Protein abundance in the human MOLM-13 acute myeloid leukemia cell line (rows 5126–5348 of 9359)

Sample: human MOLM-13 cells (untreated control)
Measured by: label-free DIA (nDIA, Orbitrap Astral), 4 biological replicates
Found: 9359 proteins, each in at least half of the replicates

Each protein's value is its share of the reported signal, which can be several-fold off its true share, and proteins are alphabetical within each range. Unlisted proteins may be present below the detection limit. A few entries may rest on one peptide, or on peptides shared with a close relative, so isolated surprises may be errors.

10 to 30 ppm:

| gene | protein id | protein |
| --- | --- | --- |
| ACTR5 | Q9H9F9 | Actin-related protein 5 |
| ACYP2 | P14621 | Acylphosphatase-2 |
| ADAM9 | Q13443 | Disintegrin and metalloproteinase domain-containing protein 9 |
| ADAP1 | O75689 | Arf-GAP with dual PH domain-containing protein 1 |
| ADAT3 | Q96EY9 | Probable inactive tRNA-specific adenosine deaminase-like protein 3 |
| ADGRA3 | Q8IWK6 | Adhesion G protein-coupled receptor A3 |
| AGA | P20933 | N(4)-(beta-N-acetylglucosaminyl)-L-asparaginase |
| ALG10 | Q5BKT4 | Dol-P-Glc:Glc(2)Man(9)GlcNAc(2)-PP-Dol alpha-1,2-glucosyltransferase |
| ANKRD44 | Q8N8A2 | Serine/threonine-protein phosphatase 6 regulatory ankyrin repeat subunit B |
| AP4E1 | Q9UPM8 | AP-4 complex subunit epsilon-1 |
| AP5Z1 | O43299 | AP-5 complex subunit zeta-1 |
| APOBEC3C | Q9NRW3 | DNA dC->dU-editing enzyme APOBEC-3C |
| APPL2 | Q8NEU8 | DCC-interacting protein 13-beta |
| ARFIP2 | P53365 | Arfaptin-2 |
| ARHGEF40 | Q8TER5 | Rho guanine nucleotide exchange factor 40 |
| ARID3A | Q99856 | AT-rich interactive domain-containing protein 3A |
| ARL2BP | Q9Y2Y0 | ADP-ribosylation factor-like protein 2-binding protein |
| ASRGL1 | Q7L266 | Isoaspartyl peptidase/L-asparaginase |
| ATG13 | O75143 | Autophagy-related protein 13 |
| ATR | Q13535 | Serine/threonine-protein kinase ATR |
| AUH | Q13825 | Methylglutaconyl-CoA hydratase, mitochondrial |
| BCAP29 | Q9UHQ4 | B-cell receptor-associated protein 29 |
| BEND3 | Q5T5X7 | BEN domain-containing protein 3 |
| BOLA3 | Q53S33 | BolA-like protein 3 |
| BPGM | P07738 | Bisphosphoglycerate mutase |
| BRPF1 | P55201 | Peregrin |
| BST2 | Q10589 | Bone marrow stromal antigen 2 |
| C2orf49 | Q9BVC5 | Ashwin |
| CAMKK2 | Q96RR4 | Calcium/calmodulin-dependent protein kinase kinase 2 |
| CASP4 | P49662 | Caspase-4 |
| CBLL1 | Q75N03 | E3 ubiquitin-protein ligase Hakai |
| CBR4 | Q8N4T8 | 3-oxoacyl-[acyl-carrier-protein] reductase |
| CCDC137 | Q6PK04 | Coiled-coil domain-containing protein 137 |
| CD109 | Q6YHK3 | CD109 antigen |
| CD36 | P16671 | Platelet glycoprotein 4 |
| CDCA2 | Q69YH5 | Cell division cycle-associated protein 2 |
| CDCA5 | Q96FF9 | Sororin |
| CDK13 | Q14004 | Cyclin-dependent kinase 13 |
| CEP55 | Q53EZ4 | Centrosomal protein of 55 kDa |
| CHSY1 | Q86X52 | Chondroitin sulfate synthase 1 |
| CHTF8 | P0CG13 | Chromosome transmission fidelity protein 8 homolog |
| CIMAP2 | Q3ZCV2 | Ciliary microtubule-associated protein 2 |
| CLEC11A | Q9Y240 | C-type lectin domain family 11 member A |
| CLEC16A | Q2KHT3 | Protein CLEC16A |
| CLIP1 | P30622 | CAP-Gly domain-containing linker protein 1 |
| CNNM4 | Q6P4Q7 | Metal transporter CNNM4 |
| COX11 | Q9Y6N1 | Cytochrome c oxidase assembly protein COX11, mitochondrial |
| CRAT | P43155 | Carnitine O-acetyltransferase |
| CTIF | O43310 | CBP80/20-dependent translation initiation factor |
| CXorf38 | Q8TB03 | Uncharacterized protein CXorf38 |
| CYB5A | P00167 | Cytochrome b5 |
| CYBB | P04839 | NADPH oxidase 2 |
| DAXX | Q9UER7 | Death domain-associated protein 6 |
| DCAKD | Q8WVC6 | Dephospho-CoA kinase domain-containing protein |
| DCP2 | Q8IU60 | m7GpppN-mRNA hydrolase |
| DDX59 | Q5T1V6 | Probable ATP-dependent RNA helicase DDX59 |
| DESI1 | Q6ICB0 | Desumoylating isopeptidase 1 |
| DHX34 | Q14147 | Probable ATP-dependent RNA helicase DHX34 |
| DIP2A | Q14689 | Disco-interacting protein 2 homolog A |
| DIS3L | Q8TF46 | DIS3-like exonuclease 1 |
| DNAJB4 | Q9UDY4 | DnaJ homolog subfamily B member 4 |
| DOCK7 | Q96N67 | Dedicator of cytokinesis protein 7 |
| EIF2AK4 | Q9P2K8 | eIF-2-alpha kinase GCN2 |
| ELOVL1 | Q9BW60 | Very long chain fatty acid elongase 1 |
| EMSY | Q7Z589 | BRCA2-interacting transcriptional repressor EMSY |
| ENO2 | P09104 | Gamma-enolase |
| ENOSF1 | Q7L5Y1 | Mitochondrial enolase superfamily member 1 |
| ERBB4 | Q15303 | Receptor tyrosine-protein kinase erbB-4 |
| ERICH1 | Q86X53 | Glutamate-rich protein 1 |
| ETNK1 | Q9HBU6 | Ethanolamine kinase 1 |
| F13A1 | P00488 | Coagulation factor XIII A chain |
| FAAH | O00519 | Fatty-acid amide hydrolase 1 |
| FAM32A | Q9Y421 | Protein FAM32A |
| FASTKD1 | Q53R41 | FAST kinase domain-containing protein 1, mitochondrial |
| FBXO4 | Q9UKT5 | F-box only protein 4 |
| FCGR1A | P12314 | High affinity immunoglobulin gamma Fc receptor I |
| FECH | P22830 | Ferrochelatase, mitochondrial |
| FLYWCH1 | Q4VC44 | FLYWCH-type zinc finger-containing protein 1 |
| GCC2 | Q8IWJ2 | GRIP and coiled-coil domain-containing protein 2 |
| GCSH | P23434 | Glycine cleavage system H protein, mitochondrial |
| GDF9 | O60383 | Growth/differentiation factor 9 |
| GFM2 | Q969S9 | Ribosome-releasing factor 2, mitochondrial |
| GIPC3 | Q8TF64 | PDZ domain-containing protein GIPC3 |
| GNB1L | Q9BYB4 | Guanine nucleotide-binding protein subunit beta-like protein 1 |
| GNPDA2 | Q8TDQ7 | Glucosamine-6-phosphate deaminase 2 |
| GOLIM4 | O00461 | Golgi integral membrane protein 4 |
| GOLPH3L | Q9H4A5 | Golgi phosphoprotein 3-like |
| GPATCH8 | Q9UKJ3 | G patch domain-containing protein 8 |
| GTF2H3 | Q13889 | General transcription factor IIH subunit 3 |
| HACD4 | Q5VWC8 | Very-long-chain (3R)-3-hydroxyacyl-CoA dehydratase 4 |
| HIGD2A | Q9BW72 | HIG1 domain family member 2A, mitochondrial |
| IFT74 | Q96LB3 | Intraflagellar transport protein 74 homolog |
| IMPA2 | O14732 | Inositol monophosphatase 2 |
| INAFM2 | P0DMQ5 | Putative transmembrane protein INAFM2 |
| ING3 | Q9NXR8 | Inhibitor of growth protein 3 |
| INTS15 | Q96N11 | Integrator complex subunit 15 |
| IRS2 | Q9Y4H2 | Insulin receptor substrate 2 |
| ITPRIP | Q8IWB1 | Inositol 1,4,5-trisphosphate receptor-interacting protein |
| JAK3 | P52333 | Tyrosine-protein kinase JAK3 |
| KATNA1 | O75449 | Katanin p60 ATPase-containing subunit A1 |
| KCTD10 | Q9H3F6 | BTB/POZ domain-containing adapter for CUL3-mediated RhoA degradation protein 3 |
| KDM1B | Q8NB78 | Lysine-specific histone demethylase 2 |
| KIF1C | O43896 | Kinesin-like protein KIF1C |
| KIF7 | Q2M1P5 | Kinesin-like protein KIF7 |
| LATS1 | O95835 | Serine/threonine-protein kinase LATS1 |
| LDHAL6A | Q6ZMR3 | L-lactate dehydrogenase A-like 6A |
| LENG1 | Q96BZ8 | Leukocyte receptor cluster member 1 |
| LONP2 | Q86WA8 | Lon protease homolog 2, peroxisomal |
| LRRC41 | Q15345 | Leucine-rich repeat-containing protein 41 |
| MACO1 | Q8N5G2 | Macoilin |
| MADD | Q8WXG6 | MAP kinase-activating death domain protein |
| MAN1B1 | Q9UKM7 | Endoplasmic reticulum mannosyl-oligosaccharide 1,2-alpha-mannosidase |
| MAP2K7 | O14733 | Dual specificity mitogen-activated protein kinase kinase 7 |
| MBP | P02686 | Myelin basic protein |
| MCRS1 | Q96EZ8 | Microspherule protein 1 |
| MEA1 | Q16626 | Male-enhanced antigen 1 |
| METTL14 | Q9HCE5 | N(6)-adenosine-methyltransferase non-catalytic subunit METTL14 |
| METTL2B | Q6P1Q9 | tRNA N(3)-cytidine methyltransferase METTL2B |
| MGLL | Q99685 | Monoglyceride lipase |
| MICALL1 | Q8N3F8 | MICAL-like protein 1 |
| MMACHC | Q9Y4U1 | Cyanocobalamin reductase / alkylcobalamin dealkylase |
| MRFAP1 | Q9Y605 | MORF4 family-associated protein 1 |
| MRPL35 | Q9NZE8 | Large ribosomal subunit protein bL35m |
| MRPS18C | Q9Y3D5 | Small ribosomal subunit protein bS18m |
| MTERF4 | Q7Z6M4 | Transcription termination factor 4, mitochondrial |
| MTMR1 | Q13613 | Phosphatidylinositol-3-phosphate phosphatase MTMR1 |
| MTRR | Q9UBK8 | Methionine synthase reductase |
| NEK3 | P51956 | Serine/threonine-protein kinase Nek3 |
| NFKB2 | Q00653 | Nuclear factor NF-kappa-B p100 subunit |
| NFYA | P23511 | Nuclear transcription factor Y subunit alpha |
| NISCH | Q9Y2I1 | Nischarin |
| NKTR | P30414 | NK-tumor recognition protein |
| NOCT | Q9UK39 | Nocturnin |
| NSMCE2 | Q96MF7 | E3 SUMO-protein ligase NSE2 |
| NXT1 | Q9UKK6 | NTF2-related export protein 1 |
| OBSL1 | O75147 | Obscurin-like protein 1 |
| OPA3 | Q9H6K4 | Optic atrophy 3 protein |
| P2RY8 | Q86VZ1 | S-geranylgeranyl-glutathione receptor P2RY8 |
| PACS1 | Q6VY07 | Phosphofurin acidic cluster sorting protein 1 |
| PAK4 | O96013 | Serine/threonine-protein kinase PAK 4 |
| PCIF1 | Q9H4Z3 | mRNA (2'-O-methyladenosine-N(6)-)-methyltransferase |
| PEX1 | O43933 | Peroxisomal ATPase PEX1 |
| PGAM2 | P15259 | Phosphoglycerate mutase 2 |
| PIK3CD | O00329 | Phosphatidylinositol 4,5-bisphosphate 3-kinase catalytic subunit delta isoform |
| PLCB2 | Q00722 | 1-phosphatidylinositol 4,5-bisphosphate phosphodiesterase beta-2 |
| PLPPR3 | Q6T4P5 | Phospholipid phosphatase-related protein type 3 |
| POTEF | A5A3E0 | POTE ankyrin domain family member F |
| PPIP5K1 | Q6PFW1 | Inositol hexakisphosphate and diphosphoinositol-pentakisphosphate kinase 1 |
| PREX1 | Q8TCU6 | Phosphatidylinositol 3,4,5-trisphosphate-dependent Rac exchanger 1 protein |
| PRMT7 | Q9NVM4 | Protein arginine N-methyltransferase 7 |
| PRXL2A | Q9BRX8 | Peroxiredoxin-like 2A |
| PTAR1 | Q7Z6K3 | Protein prenyltransferase alpha subunit repeat-containing protein 1 |
| PTDSS2 | Q9BVG9 | Phosphatidylserine synthase 2 |
| PUS7L | Q9H0K6 | Pseudouridylate synthase PUS7L |
| RAB24 | Q969Q5 | Ras-related protein Rab-24 |
| RAD51 | Q06609 | DNA repair protein RAD51 homolog 1 |
| RBKS | Q9H477 | Ribokinase |
| RBM6 | P78332 | RNA-binding protein 6 |
| REL | Q04864 | Proto-oncogene c-Rel |
| RNASEL | Q05823 | 2-5A-dependent ribonuclease |
| RNF31 | Q96EP0 | E3 ubiquitin-protein ligase RNF31 |
| ROMO1 | P60602 | Reactive oxygen species modulator 1 |
| RRP36 | Q96EU6 | Ribosomal RNA processing protein 36 homolog |
| SAMSN1 | Q9NSI8 | SAM domain-containing protein SAMSN-1 |
| SAP30 | O75446 | Histone deacetylase complex subunit SAP30 |
| SELENOO | Q9BVL4 | Protein adenylyltransferase SelO, mitochondrial |
| SETX | Q7Z333 | Probable helicase senataxin |
| SIPA1L3 | O60292 | Signal-induced proliferation-associated 1-like protein 3 |
| SKA1 | Q96BD8 | SKA complex subunit 1 |
| SLC25A40 | Q8TBP6 | Mitochondrial glutathione transporter SLC25A40 |
| SLC27A5 | Q9Y2P5 | Long-chain fatty acid transport protein 5 |
| SLF1 | Q9BQI6 | SMC5-SMC6 complex localization factor protein 1 |
| SMCR8 | Q8TEV9 | Guanine nucleotide exchange protein SMCR8 |
| SMG5 | Q9UPR3 | Nonsense-mediated mRNA decay factor SMG5 |
| SMIM15 | Q7Z3B0 | Small integral membrane protein 15 |
| SNX18 | Q96RF0 | Sorting nexin-18 |
| SPDL1 | Q96EA4 | Protein Spindly |
| SPRYD7 | Q5W111 | SPRY domain-containing protein 7 |
| ST14 | Q9Y5Y6 | Suppressor of tumorigenicity 14 protein |
| ST3GAL1 | Q11201 | CMP-N-acetylneuraminate-beta-galactosamide-alpha-2,3-sialyltransferase 1 |
| STARD3NL | O95772 | STARD3 N-terminal-like protein |
| STBD1 | O95210 | Starch-binding domain-containing protein 1 |
| STX18 | Q9P2W9 | Syntaxin-18 |
| STXBP5L | Q9Y2K9 | Syntaxin-binding protein 5-like |
| SYS1 | Q8N2H4 | Protein SYS1 homolog |
| TAF6 | P49848 | Transcription initiation factor TFIID subunit 6 |
| TBC1D22B | Q9NU19 | TBC1 domain family member 22B |
| TIMM22 | Q9Y584 | Mitochondrial import inner membrane translocase subunit Tim22 |
| TMEM104 | Q8NE00 | Transmembrane protein 104 |
| TMEM135 | Q86UB9 | Transmembrane protein 135 |
| TMEM41A | Q96HV5 | Transmembrane protein 41A |
| TMF1 | P82094 | TATA element modulatory factor |
| TMUB1 | Q9BVT8 | Transmembrane and ubiquitin-like domain-containing protein 1 |
| TOP3B | O95985 | DNA topoisomerase 3-beta-1 |
| TRAFD1 | O14545 | TRAF-type zinc finger domain-containing protein 1 |
| TRAPPC2/TRAPPC2B | P0DI81 | Trafficking protein particle complex subunit 2 |
| TRIM38 | O00635 | E3 ubiquitin-protein ligase TRIM38 |
| TRPV2 | Q9Y5S1 | Transient receptor potential cation channel subfamily V member 2 |
| TRUB2 | O95900 | Pseudouridylate synthase TRUB2, mitochondrial |
| TSKS | Q9UJT2 | Testis-specific serine kinase substrate |
| TTC19 | Q6DKK2 | Tetratricopeptide repeat protein 19, mitochondrial |
| TTC5 | Q8N0Z6 | Tetratricopeptide repeat protein 5 |
| TUSC2 | O75896 | Tumor suppressor candidate 2 |
| TUT1 | Q9H6E5 | Speckle targeted PIP5K1A-regulated poly(A) polymerase |
| UBE2B | P63146 | Ubiquitin-conjugating enzyme E2 B |
| UBE2Q1 | Q7Z7E8 | Ubiquitin-conjugating enzyme E2 Q1 |
| UBL7 | Q96S82 | Ubiquitin-like protein 7 |
| UHRF2 | Q96PU4 | E3 ubiquitin-protein ligase UHRF2 |
| UQCC3 | Q6UW78 | Ubiquinol-cytochrome-c reductase complex assembly factor 3 |
| USP46 | P62068 | Ubiquitin carboxyl-terminal hydrolase 46 |
| VAT1L | Q9HCJ6 | Synaptic vesicle membrane protein VAT-1 homolog-like |
| VMA22 | Q96NT0 | Vacuolar ATPase assembly protein VMA22 |
| VMP1 | Q96GC9 | Vacuole membrane protein 1 |
| VPS41 | P49754 | Vacuolar protein sorting-associated protein 41 homolog |
| VPS50 | Q96JG6 | Syndetin |
| WBP4 | O75554 | WW domain-binding protein 4 |
| WDR37 | Q9Y2I8 | WD repeat-containing protein 37 |
| WDR76 | Q9H967 | WD repeat-containing protein 76 |
| ZDHHC5 | Q9C0B5 | Palmitoyltransferase ZDHHC5 |
| ZMAT2 | Q96NC0 | Zinc finger matrin-type protein 2 |
| ZNF516 | Q92618 | Zinc finger protein 516 |
| ZNF579 | Q8NAF0 | Zinc finger protein 579 |
| ZYG11B | Q9C0D3 | Protein zyg-11 homolog B |